# PE O-16:1_22:4

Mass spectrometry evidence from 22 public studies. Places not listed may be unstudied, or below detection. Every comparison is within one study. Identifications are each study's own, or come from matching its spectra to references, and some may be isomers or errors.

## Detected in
- blood plasma (Homo sapiens) — 2 studies
- PANC-1 cells (Homo sapiens) — 2 studies
- white adipose tissue (Mus musculus) — 2 studies
- liver (Mus musculus) — 2 studies
- skeletal muscle (Danio rerio) — 1 study
- K562 cells (Homo sapiens) — 1 study
- tongue (Homo sapiens) — 1 study
- MIA PaCa-2 cells (Homo sapiens) — 1 study
- blood (Homo sapiens) — 1 study
- RCC4 cells (Homo sapiens) — 1 study
- dorsolateral prefrontal cortex (Homo sapiens) — 1 study
- brain (Mesocricetus auratus) — 1 study
- C2C12 cells (Mus musculus) — 1 study
- adrenal gland (Mus musculus) — 1 study
- brain (Mus musculus) — 1 study
- brown adipose tissue (Mus musculus) — 1 study
- ear skin (Mus musculus) — 1 study
- eye (Mus musculus) — 1 study
- kidney (Mus musculus) — 1 study
- small intestine (Mus musculus) — 1 study
- testis (Mus musculus) — 1 study
- retina (Mus musculus) — 1 study
- lung (Mus musculus) — 1 study
- lung (Mus musculus with Mycobacterium tuberculosis) — 1 study
- blood plasma (Mus musculus) — 1 study
- heart (Mus musculus) — 1 study
- CD8+ T cells (Mus musculus) — 1 study
- blood serum (Rattus norvegicus) — 1 study
- blood plasma (Rattus norvegicus) — 1 study
- hippocampus (Rattus norvegicus) — 1 study
- gastrocnemius muscle (Rattus norvegicus) — 1 study
- heart (Rattus norvegicus) — 1 study
- kidney (Rattus norvegicus) — 1 study
- lung (Rattus norvegicus) — 1 study
- liver (Rattus norvegicus) — 1 study
- brown adipose tissue (Rattus norvegicus) — 1 study
- white adipose tissue (Rattus norvegicus) — 1 study

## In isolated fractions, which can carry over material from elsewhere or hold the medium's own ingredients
- skeletal muscle, mitochondria (Mus musculus) — 1 study

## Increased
- lung of adult female BALB/c mice; 12 weeks after Mycobacterium tuberculosis infection vs uninfected: 1.5-fold (n=5)

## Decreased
- brain of 8-10 week old male C57BL/6J mice; Fads2 knockout vs wild type: 2.8-fold (n=3)
- brown adipose tissue of 8-10 week old male C57BL/6J mice; Fads2 knockout vs wild type: 3-fold (n=3)
- ear skin of 8-10 week old male C57BL/6J mice; Fads2 knockout vs wild type: 3.1-fold (n=3)
- eye of 8-10 week old male C57BL/6J mice; Fads2 knockout vs wild type: 3.9-fold (n=3)
- kidney of 8-10 week old male C57BL/6J mice; Fads2 knockout vs wild type: 3-fold (n=3)
- small intestine of 8-10 week old male C57BL/6J mice; Fads2 knockout vs wild type: 4.7-fold (n=3)
- testis of 8-10 week old male C57BL/6J mice; Fads2 knockout vs wild type: 5.6-fold (n=3)
- white adipose tissue of 8-10 week old male C57BL/6J mice; Fads2 knockout vs wild type: 2.3-fold (n=3)